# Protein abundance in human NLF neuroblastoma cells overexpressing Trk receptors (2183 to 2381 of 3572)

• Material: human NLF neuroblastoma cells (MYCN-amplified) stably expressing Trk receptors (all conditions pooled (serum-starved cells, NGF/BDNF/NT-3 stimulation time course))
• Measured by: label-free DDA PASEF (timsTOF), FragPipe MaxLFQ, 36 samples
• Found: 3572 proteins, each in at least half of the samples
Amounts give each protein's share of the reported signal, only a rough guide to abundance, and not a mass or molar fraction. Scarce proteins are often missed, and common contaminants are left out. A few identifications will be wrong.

gene	accession	description	share (ppm)	seen in
ACOT1	Q86TX2	Acyl-coenzyme A thioesterase 1	110	36/36
LYPLA1	O75608	Acyl-protein thioesterase 1	110	36/36
USP22	Q9UPT9	Ubiquitin carboxyl-terminal hydrolase 22	110	36/36
NOP14	P78316	Nucleolar protein 14	110	36/36
CDK4	P11802	Cyclin-dependent kinase 4	100	36/36
IMP3	Q9NV31	U3 small nucleolar ribonucleoprotein protein IMP3	100	35/36
PSMD10	O75832	26S proteasome non-ATPase regulatory subunit 10	100	36/36
NIBAN2	Q96TA1	Protein Niban 2	100	32/36
ARL1	P40616	ADP-ribosylation factor-like protein 1	100	36/36
MAB21L2	Q9Y586	Protein mab-21-like 2	100	36/36
NXF1	Q9UBU9	Nuclear RNA export factor 1	100	30/36
FXR2	P51116	RNA-binding protein FXR2	100	36/36
NKRF	O15226	NF-kappa-B-repressing factor	100	36/36
ZNF638	Q14966	Zinc finger protein 638	100	36/36
LARP4	Q71RC2	La-related protein 4	100	36/36
RRBP1	Q9P2E9	Ribosome-binding protein 1	100	36/36
MRPL53	Q96EL3	Large ribosomal subunit protein mL53	100	36/36
TK1	P04183	Thymidine kinase, cytosolic	100	32/36
RBM5	P52756	RNA-binding protein 5	100	35/36
NOL8	Q76FK4	Nucleolar protein 8	100	36/36
KIFBP	Q96EK5	KIF-binding protein	100	33/36
LZIC	Q8WZA0	Protein LZIC	100	36/36
SLC30A9	Q6PML9	Proton-coupled zinc antiporter SLC30A9, mitochondrial	100	35/36
PHIP	Q8WWQ0	PH-interacting protein	100	35/36
KIF22	Q14807	Kinesin-like protein KIF22	100	36/36
TAF6	P49848	Transcription initiation factor TFIID subunit 6	100	36/36
RIMOC1	A6NDU8	RAB7A-interacting MON1-CCZ1 complex subunit 1	100	36/36
NOL12	Q9UGY1	Nucleolar protein 12	100	36/36
SDF2L1	Q9HCN8	Stromal cell-derived factor 2-like protein 1	100	36/36
WDR46	O15213	WD repeat-containing protein 46	100	36/36
CBFB	Q13951	Core-binding factor subunit beta	100	36/36
COMMD3	Q9UBI1	COMM domain-containing protein 3	100	34/36
C9orf78	Q9NZ63	Splicing factor C9orf78	100	36/36
TMCO1	Q9UM00	Calcium load-activated calcium channel	100	33/36
ZGPAT	Q8N5A5	Zinc finger CCCH-type with G patch domain-containing protein	100	31/36
ATP6V1B2	P21281	V-type proton ATPase subunit B, brain isoform	100	35/36
PSME4	Q14997	Proteasome activator complex subunit 4	100	35/36
PSMG1	O95456	Proteasome assembly chaperone 1	100	36/36
KAT8	Q9H7Z6	Histone acetyltransferase KAT8	100	35/36
ELL3	Q9HB65	RNA polymerase II elongation factor ELL3	100	32/36
HEXIM1	O94992	Protein HEXIM1	100	36/36
PRPF38A	Q8NAV1	Pre-mRNA-splicing factor 38A	100	36/36
CPSF1	Q10570	Cleavage and polyadenylation specificity factor subunit 1	100	35/36
COPS6	Q7L5N1	COP9 signalosome complex subunit 6	100	36/36
HEXA	P06865	Beta-hexosaminidase subunit alpha	100	36/36
ENDOG	Q14249	Endonuclease G, mitochondrial	100	34/36
SPCS2	Q15005	Signal peptidase complex subunit 2	100	36/36
GSTM2	P28161	Glutathione S-transferase Mu 2	100	35/36
ABCC1	P33527	Multidrug resistance-associated protein 1	100	27/36
ERGIC1	Q969X5	Endoplasmic reticulum-Golgi intermediate compartment protein 1	100	35/36
NME2P1	O60361	Putative nucleoside diphosphate kinase	100	36/36
CIP2A	Q8TCG1	Protein CIP2A	100	36/36
UBE2T	Q9NPD8	Ubiquitin-conjugating enzyme E2 T	100	29/36
LETM1	O95202	Mitochondrial proton/calcium exchanger protein	100	36/36
TBCE	Q15813	Tubulin-specific chaperone E	100	36/36
EPS15L1	Q9UBC2	Epidermal growth factor receptor substrate 15-like 1	100	36/36
FADS2	O95864	Acyl-CoA 6-desaturase	100	36/36
MMTAG2	Q9BU76	Multiple myeloma tumor-associated protein 2	100	34/36
WDR77	Q9BQA1	Methylosome protein WDR77	100	35/36
FN3KRP	Q9HA64	Ketosamine-3-kinase	100	35/36
SRM	P19623	Spermidine synthase	100	35/36
IRF2BPL	Q9H1B7	Probable E3 ubiquitin-protein ligase IRF2BPL	100	36/36
CRABP1	P29762	Cellular retinoic acid-binding protein 1	100	28/36
FCF1	Q9Y324	rRNA-processing protein FCF1 homolog	100	34/36
DDX52	Q9Y2R4	Probable ATP-dependent RNA helicase DDX52	100	36/36
SMN1	Q16637	Survival motor neuron protein	100	36/36
RABEP2	Q9H5N1	Rab GTPase-binding effector protein 2	100	35/36
RAP1B	P61224	Ras-related protein Rap-1b	100	33/36
PCF11	O94913	Pre-mRNA cleavage complex 2 protein Pcf11	100	34/36
MCFD2	Q8NI22	Multiple coagulation factor deficiency protein 2	100	36/36
ACTBL2	Q562R1	Beta-actin-like protein 2	100	27/36
TFB1M	Q8WVM0	Dimethyladenosine transferase 1, mitochondrial	100	36/36
RBBP9	O75884	Serine hydrolase RBBP9	100	36/36
GINS3	Q9BRX5	DNA replication complex GINS protein PSF3	100	36/36
INTS3	Q68E01	Integrator complex subunit 3	100	36/36
SDE2	Q6IQ49	Splicing regulator SDE2	100	35/36
DHX37	Q8IY37	Probable ATP-dependent RNA helicase DHX37	100	33/36
PRAME	P78395	Melanoma antigen preferentially expressed in tumors	100	36/36
TAF4	O00268	Transcription initiation factor TFIID subunit 4	100	31/36
NOP10	Q9NPE3	H/ACA ribonucleoprotein complex subunit 3	100	36/36
FBXL18	Q96ME1	F-box/LRR-repeat protein 18	100	36/36
TP53RK	Q96S44	EKC/KEOPS complex subunit TP53RK	100	26/36
RHEB	Q15382	GTP-binding protein Rheb	100	36/36
REEP5	Q00765	Receptor expression-enhancing protein 5	100	36/36
ADD1	P35611	Alpha-adducin	100	35/36
RBFOX2	O43251	RNA binding protein fox-1 homolog 2	100	35/36
TOR1AIP2	Q8NFQ8	Torsin-1A-interacting protein 2	100	36/36
RPL7L1	Q6DKI1	Ribosomal protein uL30-like	100	36/36
RBM15	Q96T37	RNA-binding protein 15	100	36/36
HS2ST1	Q7LGA3	Heparan sulfate 2-O-sulfotransferase 1	100	35/36
FKBP2	P26885	Peptidyl-prolyl cis-trans isomerase FKBP2	100	36/36
HIP1R	O75146	Huntingtin-interacting protein 1-related protein	100	36/36
MED31	Q9Y3C7	Mediator of RNA polymerase II transcription subunit 31	100	36/36
PNPT1	Q8TCS8	Polyribonucleotide nucleotidyltransferase 1, mitochondrial	100	36/36
SPC24	Q8NBT2	Kinetochore protein Spc24	100	36/36
THUMPD3	Q9BV44	tRNA (guanine(6)-N(2))-methyltransferase THUMP3	100	33/36
MRPL42	Q9Y6G3	Large ribosomal subunit protein mL42	99	36/36
LRWD1	Q9UFC0	Leucine-rich repeat and WD repeat-containing protein 1	99	36/36
CHMP7	Q8WUX9	Charged multivesicular body protein 7	99	34/36
POGZ	Q7Z3K3	Pogo transposable element with ZNF domain	99	36/36
ECPAS	Q5VYK3	Proteasome adapter and scaffold protein ECM29	99	32/36
NCBP3	Q53F19	Nuclear cap-binding protein subunit 3	99	33/36
MTX1	Q13505	Metaxin-1	99	36/36
FIP1L1	Q6UN15	Pre-mRNA 3'-end-processing factor FIP1	99	36/36
KIAA1143	Q96AT1	Uncharacterized protein KIAA1143	99	36/36
AKAP17A	Q02040	A-kinase anchor protein 17A	99	36/36
GSN	P06396	Gelsolin	99	34/36
ADPRS	Q9NX46	ADP-ribosylhydrolase ARH3	99	33/36
EEA1	Q15075	Early endosome antigen 1	99	36/36
VPS45	Q9NRW7	Vacuolar protein sorting-associated protein 45	99	36/36
RASA1	P20936	Ras GTPase-activating protein 1	99	36/36
POTEF	A5A3E0	POTE ankyrin domain family member F	99	28/36
JADE3	Q92613	Protein Jade-3	99	34/36
ASS1	P00966	Argininosuccinate synthase	99	32/36
MMS19	Q96T76	MMS19 nucleotide excision repair protein homolog	98	36/36
MTA1	Q13330	Metastasis-associated protein MTA1	98	36/36
PTPN12	Q05209	Tyrosine-protein phosphatase non-receptor type 12	98	35/36
MRPL14	Q6P1L8	Large ribosomal subunit protein uL14m	98	35/36
ZCRB1	Q8TBF4	Zinc finger CCHC-type and RNA-binding motif-containing protein 1	98	34/36
ITGA2	P17301	Integrin alpha-2	98	36/36
IDH3A	P50213	Isocitrate dehydrogenase [NAD] subunit alpha, mitochondrial	98	36/36
MRPL17	Q9NRX2	Large ribosomal subunit protein bL17m	98	35/36
RABL6	Q3YEC7	Rab-like protein 6	98	36/36
NFXL1	Q6ZNB6	NF-X1-type zinc finger protein NFXL1	98	34/36
WASHC2A	Q641Q2	WASH complex subunit 2A	98	36/36
COPG2	Q9UBF2	Coatomer subunit gamma-2	98	36/36
NOL9	Q5SY16	Polynucleotide 5'-hydroxyl-kinase NOL9	98	36/36
STK10	O94804	Serine/threonine-protein kinase 10	98	36/36
LIMS1	P48059	LIM and senescent cell antigen-like-containing domain protein 1	98	36/36
AP1M1	Q9BXS5	AP-1 complex subunit mu-1	97	35/36
ALDH9A1	P49189	4-trimethylaminobutyraldehyde dehydrogenase	97	29/36
REXO4	Q9GZR2	RNA exonuclease 4	97	36/36
CGGBP1	Q9UFW8	CGG triplet repeat-binding protein 1	97	35/36
GFM2	Q969S9	Ribosome-releasing factor 2, mitochondrial	97	28/36
CUTA	O60888	Protein CutA	97	33/36
TUBB2A	Q13885	Tubulin beta-2A chain	97	32/36
MCMBP	Q9BTE3	Mini-chromosome maintenance complex-binding protein	97	36/36
PTGFRN	Q9P2B2	Prostaglandin F2 receptor negative regulator	97	36/36
GTPBP10	A4D1E9	GTP-binding protein 10	97	36/36
CWC22	Q9HCG8	Pre-mRNA-splicing factor CWC22 homolog	97	36/36
CHAMP1	Q96JM3	Chromosome alignment-maintaining phosphoprotein 1	97	36/36
CBX4	O00257	E3 SUMO-protein ligase CBX4	97	35/36
FRG1	Q14331	Protein FRG1	97	36/36
CLASP2	O75122	CLIP-associating protein 2	97	35/36
ACOT9	Q9Y305	Acyl-coenzyme A thioesterase 9, mitochondrial	97	32/36
ABI1	Q8IZP0	Abl interactor 1	96	36/36
MAPRE2	Q15555	Microtubule-associated protein RP/EB family member 2	96	36/36
DNAJC9	Q8WXX5	DnaJ homolog subfamily C member 9	96	36/36
PARD3	Q8TEW0	Partitioning defective 3 homolog	96	35/36
EIF2B4	Q9UI10	Translation initiation factor eIF2B subunit delta	96	36/36
FAT1	Q14517	Protocadherin Fat 1	96	25/36
MAP4K5	Q9Y4K4	Mitogen-activated protein kinase kinase kinase kinase 5	96	35/36
DCTN4	Q9UJW0	Dynactin subunit 4	96	34/36
FAHD1	Q6P587	Oxaloacetate tautomerase FAHD1, mitochondrial	96	36/36
NDUFA10	O95299	NADH dehydrogenase [ubiquinone] 1 alpha subcomplex subunit 10, mitochondrial	96	36/36
LAMP1	P11279	Lysosome-associated membrane glycoprotein 1	96	35/36
ELAC2	Q9BQ52	Zinc phosphodiesterase ELAC protein 2	96	36/36
PTK7	Q13308	Inactive tyrosine-protein kinase 7	96	29/36
LUZP1	Q86V48	Leucine zipper protein 1	96	36/36
MKI67	P46013	Proliferation marker protein Ki-67	96	35/36
LLPH	Q9BRT6	Protein LLP homolog	96	36/36
RPH3A	Q9Y2J0	Rabphilin-3A	96	27/36
CKS2	P33552	Cyclin-dependent kinases regulatory subunit 2	96	36/36
PHF3	Q92576	PHD finger protein 3	96	35/36
CCNK	O75909	Cyclin-K	96	36/36
AP3B1	O00203	AP-3 complex subunit beta-1	96	36/36
OCIAD2	Q56VL3	OCIA domain-containing protein 2	95	24/36
CHP1	Q99653	Calcineurin B homologous protein 1	95	36/36
PHF10	Q8WUB8	PHD finger protein 10	95	31/36
PIN4	Q9Y237	Peptidyl-prolyl cis-trans isomerase NIMA-interacting 4	95	27/36
AIDA	Q96BJ3	Axin interactor, dorsalization-associated protein	95	36/36
CROCC	Q5TZA2	Rootletin	95	18/36
CETN2	P41208	Centrin-2	95	33/36
MCCC1	Q96RQ3	Methylcrotonoyl-CoA carboxylase subunit alpha, mitochondrial	95	31/36
ISG20L2	Q9H9L3	Interferon-stimulated 20 kDa exonuclease-like 2	95	36/36
MRE11	P49959	Double-strand break repair protein MRE11	95	36/36
PKN1	Q16512	Serine/threonine-protein kinase N1	95	31/36
HECTD1	Q9ULT8	E3 ubiquitin-protein ligase HECTD1	95	31/36
UCHL5	Q9Y5K5	Ubiquitin carboxyl-terminal hydrolase isozyme L5	95	35/36
SNX4	O95219	Sorting nexin-4	95	36/36
ACADVL	P49748	Very long-chain specific acyl-CoA dehydrogenase, mitochondrial	95	36/36
FNBP1L	Q5T0N5	Formin-binding protein 1-like	95	36/36
LZTFL1	Q9NQ48	Leucine zipper transcription factor-like protein 1	95	36/36
PPWD1	Q96BP3	Peptidylprolyl isomerase domain and WD repeat-containing protein 1	95	33/36
NHLRC2	Q8NBF2	NHL repeat-containing protein 2	95	35/36
EXOSC9	Q06265	Exosome complex component RRP45	95	35/36
TMEM43	Q9BTV4	Transmembrane protein 43	95	32/36
H1-0	P07305	Histone H1.0	95	33/36
SEC62	Q99442	Translocation protein SEC62	95	22/36
VPS26B	Q4G0F5	Vacuolar protein sorting-associated protein 26B	95	35/36
FAM162A	Q96A26	Protein FAM162A	95	36/36
ZC3HAV1	Q7Z2W4	Zinc finger CCCH-type antiviral protein 1	95	36/36
CCNB1	P14635	G2/mitotic-specific cyclin-B1	95	26/36
ALDH1B1	P30837	Aldehyde dehydrogenase X, mitochondrial	94	36/36
FSD1	Q9BTV5	Fibronectin type III and SPRY domain-containing protein 1	94	36/36
KLC4	Q9NSK0	Kinesin light chain 4	94	34/36
TCEAL5	Q5H9L2	Transcription elongation factor A protein-like 5	94	32/36
VPS72	Q15906	Vacuolar protein sorting-associated protein 72 homolog	94	36/36
SERPINB1	P30740	Leukocyte elastase inhibitor	94	34/36